## pgi – Glucose-6-phosphate isomerase, Escherichia coli [P0A6T1]

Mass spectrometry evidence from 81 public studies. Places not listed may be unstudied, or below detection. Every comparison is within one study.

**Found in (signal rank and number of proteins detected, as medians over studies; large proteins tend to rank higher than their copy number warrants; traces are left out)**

- cultured cells (Escherichia coli with Eggerthella lenta) | rank 68 of 1300 (1 study)
- cultured cells (Escherichia coli with Escherichia virus T7) | rank 140 of 2700 (1 study)
- cultured cells (Escherichia coli with Escherichia phage hildybeyeler) | rank 170 of 2400 (1 study)
- cultured cells | rank 160 of 1600 (69 studies, middle half 110 to 200)
- adhered cells | rank 140 of 1000 (1 study)
- bdelloplasts (Escherichia coli with Bdellovibrio bacteriovorus) | rank 140 of 670 (1 study)
- biofilm | rank 260 of 2100 (2 studies, 160 to 360)
- cultured cells (Escherichia coli with Piromyces finnis) | rank 350 of 1600 (1 study)
- SNU-C5 cells (Homo sapiens with Escherichia coli) | rank 1900 of 9100 (1 study)

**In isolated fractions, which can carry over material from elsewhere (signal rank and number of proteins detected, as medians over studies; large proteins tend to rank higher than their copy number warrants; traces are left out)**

- culture medium (Escherichia phage lambda with Escherichia coli) | rank 110 of 1500 (1 study)
- cultured cells, soluble fraction | rank 150 of 2100 (1 study)
- cultured cells, 20S particles | rank 120 of 1100 (1 study)
- cultured cells, protein aggregates | rank 210 of 2400 (1 study)
- cultured cells, 30S ribosomal particles | rank 150 of 1000 (1 study)
- cultured cells, OOPS interphase | rank 210 of 1100 (1 study)
- cultured cells, inclusion bodies | rank 230 of 1100 (1 study)
- cultured cells, cell surface | rank 180 of 700 (1 study)
- cultured cells, 40S particles | rank 260 of 1000 (1 study)
- cultured cells, insoluble fraction | rank 410 of 2000 (2 studies, 240 to 580)
- cultured cells, soluble high molecular weight fraction | rank 430 of 1800 (1 study)

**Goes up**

- early stationary phase vs exponential phase, in Escherichia coli K-12 DH5α cells grown in M9LB medium: 1.5-fold (n=3)
- 5x rnpA49 amplification vs rnpA49 parent, both at 30 C, in Escherichia coli K-12 MG1655 cultures: 1.5-fold (n=2)
- 0.95 mM glyphosate from start (chronic) vs vehicle control, in Escherichia coli K-12 MG1655 cultures in minimal medium: 1.8-fold (n=3)
- lyophilized vs flash-frozen cell pellets before bead-beating, in cultured Escherichia coli K-12 MG1655 cells grown in LB broth: 1.5-fold (n=5)
- EPEC-0 infection (2 h) vs uninfected, in human SNU-C5 colorectal cancer cells: 1.9-fold (n=2)
- EPEC-1 infection (2 h) vs uninfected, in human SNU-C5 colorectal cancer cells: 5.5-fold (n=2)
- EPEC-2 infection (2 h) vs uninfected, in human SNU-C5 colorectal cancer cells: 5.4-fold (n=2)
- EPEC-1 TirAA infection (2 h) vs uninfected, in human SNU-C5 colorectal cancer cells: 7.1-fold (n=2)

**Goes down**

- aerobic vs anaerobic growth, wild type, in uropathogenic Escherichia coli CFT073 cells grown in MOPS glucose minimal medium: 1.7-fold (n=3)
- aerobic vs anaerobic growth, wild type, in Escherichia coli K-12 MG1655 cells grown in MOPS glucose minimal medium: 1.6-fold (n=3)
- 90 min outgrowth vs stationary phase (0 min), in Escherichia coli K-12 cells growing in LB: 3.4-fold (n=2)
- miaA deletion vs wild type, in extraintestinal pathogenic Escherichia coli strain UTI89 grown in LB to mid-log phase: 1.8-fold (n=3)
- hfq deletion vs wild type, in Escherichia coli K-12 MG1655 cells grown in Gutnick minimal medium and nitrogen-starved for 24 h: 1.3-fold (n=3)
- K4M* strain vs K4e parental strain, in engineered formatotrophic Escherichia coli K4 strains: 1.8-fold (n=3)
- evolved K4Me1 vs K4e parental strain, in engineered formatotrophic Escherichia coli K4 strains: 1.9-fold (n=3)
- evolved K4Me2 vs K4e parental strain, in engineered formatotrophic Escherichia coli K4 strains: 2.2-fold (n=3)

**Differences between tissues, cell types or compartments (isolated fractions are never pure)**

- outer membrane vesicles vs parent whole bacteria, in Escherichia coli cultured cells: 160-fold lower (n=3)